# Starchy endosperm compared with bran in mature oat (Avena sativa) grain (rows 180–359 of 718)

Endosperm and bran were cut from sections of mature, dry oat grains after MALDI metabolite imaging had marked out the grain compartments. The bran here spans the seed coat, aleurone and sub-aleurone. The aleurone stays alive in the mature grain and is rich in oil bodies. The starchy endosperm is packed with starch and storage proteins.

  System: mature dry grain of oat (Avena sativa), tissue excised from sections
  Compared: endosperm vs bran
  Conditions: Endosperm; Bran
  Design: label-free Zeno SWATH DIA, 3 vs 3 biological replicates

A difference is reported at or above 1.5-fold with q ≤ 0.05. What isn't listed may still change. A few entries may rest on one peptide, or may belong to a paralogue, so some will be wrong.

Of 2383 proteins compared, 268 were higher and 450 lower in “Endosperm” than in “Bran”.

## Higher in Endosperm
symbol	accession	protein	organism	factor
At4g36750	O23207	Probable NAD(P)H dehydrogenase (quinone) FQR1-like 2	Arabidopsis thaliana	2.5×
INO1	O65195	Inositol-3-phosphate synthase	Hordeum vulgare	2.5×
AVESA.00001b.r3.2Dg0002001	AVESA.00001b.r3.2Dg0002001.1	uncharacterized		2.4×
SS1	P31922	Sucrose synthase 1	Hordeum vulgare	2.4×
FRK2	A2YQL4	Fructokinase-2	Oryza sativa	2.3×
RUBA	P08823	RuBisCO large subunit-binding protein subunit alpha, chloroplastic	Triticum aestivum	2.3×
YUC11	Q9LPL3	Probable indole-3-pyruvate monooxygenase YUCCA11	Arabidopsis thaliana	2.3×
OPR1	Q84QK0	12-oxophytodienoate reductase 1	Oryza sativa	2.3×
Os02g0778400	Q6K7H2	UMP-CMP kinase 4	Oryza sativa	2.3×
GSDA	Q94BU8	Guanosine deaminase	Arabidopsis thaliana	2.3×
CAM-1	P62200	Calmodulin-1/11/16	Daucus carota	2.3×
Os02g0139700	Q6Z2X6	Cycloartenol synthase	Oryza sativa	2.3×
alaXL	O57734	Alanyl-tRNA editing protein AlaX-L	Pyrococcus horikoshii	2.3×
AERO1	Q9C7S7	Endoplasmic reticulum oxidoreductin-1	Arabidopsis thaliana	2.3×
RABA3	Q9LNK1	Ras-related protein RABA3	Arabidopsis thaliana	2.3×
SUS1	P31924	Sucrose synthase 1	Oryza sativa	2.2×
TUBB3	Q9ZRB0	Tubulin beta-3 chain	Triticum aestivum	2.2×
PATL5	Q9M0R2	Patellin-5	Arabidopsis thaliana	2.2×
UBC7	Q42540	Ubiquitin-conjugating enzyme E2 7	Arabidopsis thaliana	2.2×
ADF2	Q9AY76	Actin-depolymerizing factor 2	Oryza sativa	2.2×
ALA2	P52894	Alanine aminotransferase 2	Hordeum vulgare	2.2×
STR1	O64530	Thiosulfate/3-mercaptopyruvate sulfurtransferase 1, mitochondrial	Arabidopsis thaliana	2.2×
RITF1	Q1G3Q4	Protein RGF1 INDUCIBLE TRANSCRIPTION FACTOR 1	Arabidopsis thaliana	2.2×
FIP1	Q9SE96	GEM-like protein 1	Arabidopsis thaliana	2.2×
SH3P3	Q8L7W0	SH3 domain-containing protein 3	Arabidopsis thaliana	2.2×
ARP7	A2XMK6	Actin-related protein 7	Oryza sativa	2.1×
VPA0103	Q87JZ5	Macro domain-containing protein VPA0103	Vibrio parahaemolyticus	2.1×
FTSZ2-1	O82533	Cell division protein FtsZ homolog 2-1, chloroplastic	Arabidopsis thaliana	2.1×
SBEI	Q41058	1,4-alpha-glucan-branching enzyme 1, chloroplastic/amyloplastic	Pisum sativum	2.1×
3BETAHSD/D2	Q67ZE1	3beta-hydroxysteroid-dehydrogenase/decarboxylase isoform 2	Arabidopsis thaliana	2.1×
ZBP14	P42856	14 kDa zinc-binding protein	Zea mays	2.1×
UBC10	P35133	Ubiquitin-conjugating enzyme E2 10	Arabidopsis thaliana	2.1×
PYL3	Q6EN42	Abscisic acid receptor PYL3	Oryza sativa	2.1×
FAP1	Q9M1X2	Fatty-acid-binding protein 1	Arabidopsis thaliana	2.1×
FREE1	Q9ASS2	Protein FREE1	Arabidopsis thaliana	2.1×
CTR1	Q05609	Serine/threonine-protein kinase CTR1	Arabidopsis thaliana	2.1×
NUDT16	Q9LHK1	Nudix hydrolase 16, mitochondrial	Arabidopsis thaliana	2.1×
APK3	Q9SRW7	Adenylyl-sulfate kinase 3	Arabidopsis thaliana	2.1×
TUBA1	Q43473	Tubulin alpha-1 chain	Hordeum vulgare	2×
TUBA2	O22348	Tubulin alpha-2 chain	Eleusine indica	2×
TUBB1	Q9ZRB2	Tubulin beta-1 chain	Triticum aestivum	2×
Exd1	Q8CDF7	piRNA biogenesis protein EXD1	Mus musculus	2×
czib	Q3B8G0	CXXC motif containing zinc binding protein	Caenorhabditis elegans	2×
UBC11	P35134	Ubiquitin-conjugating enzyme E2 11	Arabidopsis thaliana	2×
XPO7	Q5ZLT0	Exportin-7	Gallus gallus	2×
Os08g0327400	Q6Z0I4	Enoyl-[acyl-carrier-protein] reductase [NADH] 1, chloroplastic	Oryza sativa	2×
CLPP2	Q9FN42	ATP-dependent Clp protease proteolytic subunit 2, mitochondrial	Arabidopsis thaliana	2×
CPN60B1	P21240	Chaperonin 60 subunit beta 1, chloroplastic	Arabidopsis thaliana	2×
OsI_020954	P83647	Profilin LP04	Oryza sativa	2×
SS2	P31923	Sucrose synthase 2	Hordeum vulgare	2×
DMAS1-A	W5DYE3	Deoxymugineic acid synthase 1-A	Triticum aestivum	2×
RABA2A	O04486	Ras-related protein RABA2a	Arabidopsis thaliana	2×
TRXH	Q0D840	Thioredoxin H1	Oryza sativa	2×
Os03g0708100	Q10E49	Phytanoyl-CoA dioxygenase 1	Oryza sativa	2×
At2g33840	Q8S9J2	Tyrosine--tRNA ligase 1, cytoplasmic	Arabidopsis thaliana	2×
AGPL1	Q6AVT2	Glucose-1-phosphate adenylyltransferase large subunit 1, chloroplastic/amyloplastic	Oryza sativa	2×
gluA	Q23892	Lysosomal beta glucosidase	Dictyostelium discoideum	2×
UP3	Q9SIP1	Stress-response A/B barrel domain-containing protein UP3	Arabidopsis thaliana	2×
IF5A1	Q9AXQ6	Eukaryotic translation initiation factor 5A-1	Solanum lycopersicum	2×
PATL3	Q56Z59	Patellin-3	Arabidopsis thaliana	2×
At5g07800	Q9FF12	Flavin-containing monooxygenase FMO GS-OX-like 9	Arabidopsis thaliana	2×
CPK19	P53683	Calcium-dependent protein kinase 19	Oryza sativa	2×
SYP132	Q8VZU2	Syntaxin-132	Arabidopsis thaliana	2×
HSP81-1	A2YWQ1	Heat shock protein 81-1	Oryza sativa	1.9×
UBC36	Q9FZ48	Ubiquitin-conjugating enzyme E2 36	Arabidopsis thaliana	1.9×
NDPK2	Q852S5	Nucleoside diphosphate kinase 2, chloroplastic	Nicotiana tabacum	1.9×
RGLG3	Q8RX26	E3 ubiquitin-protein ligase RGLG3	Arabidopsis thaliana	1.9×
PAL	P14717	Phenylalanine ammonia-lyase	Oryza sativa	1.9×
MIFH	P81748	Macrophage migration inhibitory factor homolog	Trichuris trichiura	1.9×
aifA	Q54NS9	Apoptosis-inducing factor homolog A	Dictyostelium discoideum	1.9×
ATG3	Q0WWQ1	Autophagy-related protein 3	Arabidopsis thaliana	1.9×
ATX1	Q94BT9	Copper transport protein ATX1	Arabidopsis thaliana	1.9×
CXE15	Q9FG13	Strigolactones hydrolase CXE15	Arabidopsis thaliana	1.9×
Os09g0277800	Q6H5J0	Enoyl-[acyl-carrier-protein] reductase [NADH] 2, chloroplastic	Oryza sativa	1.9×
HSP21	Q00445	Small heat shock protein, chloroplastic	Triticum aestivum	1.9×
NAPRT1	Q8RWM2	Nicotinate phosphoribosyltransferase 1	Arabidopsis thaliana	1.9×
GPT2	Q94B38	Glucose-6-phosphate/phosphate translocator 2, chloroplastic	Arabidopsis thaliana	1.9×
OTU2	Q9LPT6	OVARIAN TUMOR DOMAIN-containing deubiquitinating enzyme 2	Arabidopsis thaliana	1.9×
AGPS1	Q69T99	Glucose-1-phosphate adenylyltransferase small subunit 1, chloroplastic/amyloplastic	Oryza sativa	1.9×
NDPK1	P93554	Nucleoside diphosphate kinase 1	Saccharum officinarum	1.9×
TTM3	Q9SIY3	Triphosphate tunnel metalloenzyme 3	Arabidopsis thaliana	1.9×
MKK1	Q5QN75	Mitogen-activated protein kinase kinase 1	Oryza sativa	1.9×
pcp	O73944	Pyrrolidone-carboxylate peptidase	Pyrococcus furiosus	1.9×
Smt1-1	Q6ZIX2	Cycloartenol-C-24-methyltransferase 1	Oryza sativa	1.9×
ROC4	P19683	31 kDa ribonucleoprotein, chloroplastic	Nicotiana sylvestris	1.9×
MPK1	Q84UI5	Mitogen-activated protein kinase 1	Oryza sativa	1.9×
PTI11	Q8H1G6	PTI1-like tyrosine-protein kinase 1	Arabidopsis thaliana	1.8×
UBC27	Q9FI61	Ubiquitin-conjugating enzyme E2 27	Arabidopsis thaliana	1.8×
SAPK10	Q75H77	Serine/threonine-protein kinase SAPK10	Oryza sativa	1.8×
ROMT-17	Q7F8T6	Tricin synthase 2	Oryza sativa	1.8×

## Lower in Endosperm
symbol	accession	name	matched species	factor
HVA1	P14928	ABA-inducible protein PHV A1	Hordeum vulgare	9.4×
LEA17	A3AHG5	Late embryogenesis abundant protein 17	Oryza sativa	9.2×
mel1	Q9URZ0	Alpha-galactosidase mel1	Schizosaccharomyces pombe	8.9×
BBBI	P12940	Bowman-Birk type trypsin inhibitor	Hordeum vulgare	8.4×
HMGL	P40621	HMG1/2-like protein	Triticum aestivum	8.2×
AVESA.00001b.r3.1Ag0001894	AVESA.00001b.r3.1Ag0001894.1	uncharacterized		8.1×
SCPL50	Q9M9Q6	Serine carboxypeptidase-like 50	Arabidopsis thaliana	8×
ADH1	P05336	Alcohol dehydrogenase 1	Hordeum vulgare	7.9×
OBAP2A	B4FFK9	Oil body-associated protein 2A	Zea mays	7.7×
SMP1	Q9LE44	SEED MATURATION PROTEIN 1	Arabidopsis thaliana	7.6×
OsI_019561	A2Y5G8	Probable histone H2A.4	Oryza sativa	7.5×
At2g27730	Q9ZUX4	Uncharacterized protein At2g27730, mitochondrial	Arabidopsis thaliana	7.5×
RTNLB2	Q9SUT9	Reticulon-like protein B2	Arabidopsis thaliana	7.5×
OBAP2B	B6UI56	Oil body-associated protein 2B	Zea mays	7.3×
CYP73A4	P48522	Trans-cinnamate 4-monooxygenase	Catharanthus roseus	6.7×
CYL1	Q6ZIF9	Cyclase-like protein 1	Oryza sativa	6.7×
ADH1	P14219	Alcohol dehydrogenase 1	Cenchrus americanus	6.7×
RBG2	Q9SVM8	Glycine-rich RNA-binding protein 2, mitochondrial	Arabidopsis thaliana	6.6×
AVESA.00001b.r3.4Cg0000380	AVESA.00001b.r3.4Cg0000380.1	uncharacterized		6.4×
Os01g0803200	P09229	Cysteine proteinase inhibitor 1	Oryza sativa	6.3×
AVESA.00001b.r3.1Dg0000659	AVESA.00001b.r3.1Dg0000659.1	uncharacterized		6.3×
Cht5	Q7Y1Z0	Chitinase 5	Oryza sativa	6.3×
Os06g0665900	Q655X0	Thioredoxin O, mitochondrial	Oryza sativa	6.2×
AVESA.00001b.r3.3Ag0001524	AVESA.00001b.r3.3Ag0001524.1	uncharacterized		6.1×
PV42A	Q9XI37	SNF1-related protein kinase regulatory subunit gamma-like PV42a	Arabidopsis thaliana	6.1×
PFK2	Q9FIK0	ATP-dependent 6-phosphofructokinase 2	Arabidopsis thaliana	6×
Mgst3	Q9CPU4	Glutathione S-transferase 3, mitochondrial	Mus musculus	6×
DEF1	P21923	Defensin-like protein 1	Sorghum bicolor	6×
At4g12130	Q8L733	Putative transferase At4g12130, mitochondrial	Arabidopsis thaliana	5.8×
OBAP1A	B4FFZ9	Oil body-associated protein 1A	Zea mays	5.7×
AVESA.00001b.r3.6Ag0000504	AVESA.00001b.r3.6Ag0000504.1	uncharacterized		5.7×
PER1	Q6W8Q2	1-Cys peroxiredoxin PER1	Triticum aestivum	5.6×
AGLU	Q43763	Alpha-glucosidase	Hordeum vulgare	5.6×
PRA1B2/PRA1B3/SNX2B	Q9SIY7	PRA1 family protein B2	Arabidopsis thaliana	5.6×
GAD	Q07346	Glutamate decarboxylase	Petunia hybrida	5.5×
AVESA.00001b.r3.1Ag0000683	AVESA.00001b.r3.1Ag0000683.2	uncharacterized		5.5×
PCKA	Q9SLZ0	Phosphoenolpyruvate carboxykinase (ATP)	Zea mays	5.5×
PXG5	Q9CAB8	Probable peroxygenase 5	Arabidopsis thaliana	5.3×
CAT1	P55307	Catalase isozyme 1	Hordeum vulgare	5.2×
UGT94E5	F8WKW8	Beta-D-glucosyl crocetin beta-1,6-glucosyltransferase	Gardenia jasminoides	5.2×
OAT	Q10G56	Ornithine aminotransferase, mitochondrial	Oryza sativa	5.2×
Os02g0718900	P31691	ADP,ATP carrier protein, mitochondrial	Oryza sativa	5.1×
ISU1	Q8LR34	Iron-sulfur cluster assembly protein 1	Oryza sativa	5.1×
DAO	Q01IX6	2-oxoglutarate-dependent dioxygenase DAO	Oryza sativa	5×
ALDR	P23901	Aldose reductase	Hordeum vulgare	5×
ALDH5F1	B9F3B6	Succinate-semialdehyde dehydrogenase, mitochondrial	Oryza sativa	5×
ETFA	A2XNR6	Electron transfer flavoprotein subunit alpha, mitochondrial	Oryza sativa	5×
RER6	Q8RWG3	Protein RETICULATA-RELATED 6, chloroplastic	Arabidopsis thaliana	5×
PME51	Q9LXD9	Probable pectinesterase/pectinesterase inhibitor 51	Arabidopsis thaliana	4.9×
GST1	P12653	Glutathione S-transferase 1	Zea mays	4.9×
AVESA.00001b.r3.3Cg0002179	AVESA.00001b.r3.3Cg0002179.1	uncharacterized		4.9×
AVESA.00001b.r3.5Cg0003273	AVESA.00001b.r3.5Cg0003273.1	uncharacterized		4.8×
NDB2	Q94BV7	External alternative NAD(P)H-ubiquinone oxidoreductase B2, mitochondrial	Arabidopsis thaliana	4.8×
GLDH2	Q2QXY1	L-galactono-1,4-lactone dehydrogenase 2, mitochondrial	Oryza sativa	4.7×
CCL3	M4IS88	Acetate--CoA ligase CCL3	Humulus lupulus	4.7×
HCT1	Q0JBZ8	Hydroxycinnamoyltransferase 1	Oryza sativa	4.6×
USP	A2YGP6	UDP-sugar pyrophosphorylase	Oryza sativa	4.6×
ASNS	P31752	Asparagine synthetase [glutamine-hydrolyzing]	Asparagus officinalis	4.6×
AVESA.00001b.r3.2Dg0001037	AVESA.00001b.r3.2Dg0001037.1	uncharacterized		4.6×
GLU	Q69RJ0	Ferredoxin-dependent glutamate synthase, chloroplastic	Oryza sativa	4.5×
SMC3	Q56YN8	Structural maintenance of chromosomes protein 3	Arabidopsis thaliana	4.5×
DDB_G0282179	Q54SW1	Putative phosphatidylglycerol/phosphatidylinositol transfer protein DDB_G0282179	Dictyostelium discoideum	4.5×
XYLA	Q40082	Xylose isomerase	Hordeum vulgare	4.5×
TIM17-2	Q9SP35	Mitochondrial import inner membrane translocase subunit TIM17-2	Arabidopsis thaliana	4.4×
GDH2	O82179	Glycine cleavage system H protein 2, mitochondrial	Arabidopsis thaliana	4.3×
CLPB3	Q0E3C8	Chaperone protein ClpB3, mitochondrial	Oryza sativa	4.3×
LOX1.1	P29114	Linoleate 9S-lipoxygenase 1	Hordeum vulgare	4.3×
CYSZ	P49299	Citrate synthase, glyoxysomal	Cucurbita maxima	4.3×
At1g32220	Q9FVR6	Uncharacterized protein At1g32220, chloroplastic	Arabidopsis thaliana	4.2×
MAVI	P80728	Mavicyanin	Cucurbita pepo	4.2×
AVESA.00001b.r3.3Dg0002059	AVESA.00001b.r3.3Dg0002059.1	uncharacterized		4.2×
MFPA	O49809	Glyoxysomal fatty acid beta-oxidation multifunctional protein MFP-a	Brassica napus	4.1×
AVESA.00001b.r3.1Ag0003411	AVESA.00001b.r3.1Ag0003411.1	uncharacterized		4.1×
AVP	Q06572	Pyrophosphate-energized vacuolar membrane proton pump	Hordeum vulgare	4.1×
At2g33490	O22799	Uncharacterized protein At2g33490	Arabidopsis thaliana	4×
UGT85A24	F8WKW1	7-deoxyloganetin glucosyltransferase	Gardenia jasminoides	4×
SCPL42	Q9FH05	Serine carboxypeptidase-like 42	Arabidopsis thaliana	4×
ASPR	P42210	Phytepsin	Hordeum vulgare	4×
PMGI	P35493	2,3-bisphosphoglycerate-independent phosphoglycerate mutase	Ricinus communis	4×
MBD11	Q9LW00	Methyl-CpG-binding domain-containing protein 11	Arabidopsis thaliana	3.9×
AVESA.00001b.r3.3Dg0001491	AVESA.00001b.r3.3Dg0001491.1	uncharacterized		3.9×
GSTF1	O65857	Probable glutathione S-transferase GSTF1	Oryza sativa	3.9×
E13B	P15737	Glucan endo-1,3-beta-glucosidase GII	Hordeum vulgare	3.8×
At5g39410	Q8LGI2	Probable mitochondrial saccharopine dehydrogenase-like oxidoreductase At5g39410	Arabidopsis thaliana	3.8×
stip1	Q7ZWU1	Stress-induced-phosphoprotein 1	Xenopus laevis	3.8×
PPDK1	Q6AVA8	Pyruvate, phosphate dikinase 1, chloroplastic	Oryza sativa	3.8×
MTH_273	O26373	UPF0098 protein MTH_273	Methanothermobacter thermautotrophicus	3.7×
NERD	Q9SIV5	Zinc finger CCCH domain-containing protein 19	Arabidopsis thaliana	3.7×
MFP	Q8W1L6	Peroxisomal fatty acid beta-oxidation multifunctional protein	Oryza sativa	3.6×
LTPL1	Q6ASY2	Non-specific lipid transfer protein-like 1	Oryza sativa	3.6×